Gmap Golgi microtubule-associated protein, isoform D, Drosophila melanogaster [A0A4D6K5M0]

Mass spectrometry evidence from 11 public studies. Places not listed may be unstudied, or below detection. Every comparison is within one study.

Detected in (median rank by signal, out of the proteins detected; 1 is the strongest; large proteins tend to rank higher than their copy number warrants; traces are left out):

- S2R+ cells: #510 of 4200 (1 study)
- larva: #970 of 5000 (1 study)
- prepupa: #1300 of 6900 (1 study)
- testis: #1500 of 5700 (1 study)
- midgut: #1600 of 2400 (1 study)
- head: #3500 of 5800 (2 studies, 3300 to 3700)
- whole body: #3200 of 4900 (2 studies, 2000 to 4400)

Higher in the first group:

- dissected guts of adult male Drosophila melanogaster | P. entomophila infection (6 h) vs uninfected | 2.1× (n=5)
- dissected guts of adult male Drosophila melanogaster | P. entomophila infection (16 h) vs uninfected | 2.1× (n=5)
- dissected guts of adult female Drosophila melanogaster | P. entomophila infection (16 h) vs uninfected | 2.1× (n=5)

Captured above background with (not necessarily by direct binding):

- NeutrAvidin pull-downs of biotinylated proteins from fat body of Drosophila melanogaster larvae 6 h after wing imaginal disc ablation | cytosolic V5-TurboID vs lacZ without TurboID | quantified only in cytosolic V5-TurboID (n=3)
- NeutrAvidin pull-downs of biotinylated proteins from fat body of Drosophila melanogaster larvae 0 h after wing imaginal disc ablation | cytosolic V5-TurboID vs lacZ without TurboID | 11× (n=3)
- NeutrAvidin pull-downs of biotinylated proteins from fat body of non-ablated Drosophila melanogaster larvae, sampled at the 0 h time point | cytosolic V5-TurboID vs lacZ without TurboID | quantified only in cytosolic V5-TurboID (n=3)
- streptavidin pull-downs of biotinylated proteins from flies with pan-neuronal expression of TurboID-Rab2 | active TurboID-Rab2 Q65L vs inactive TurboID-Rab2 S20N | 4.5× (n=4)
- anti-GFP pull-downs from salivary glands of third instar Drosophila melanogaster larvae | MIM-Emerald pull-down vs yw control pull-down | 7.2× (n=4)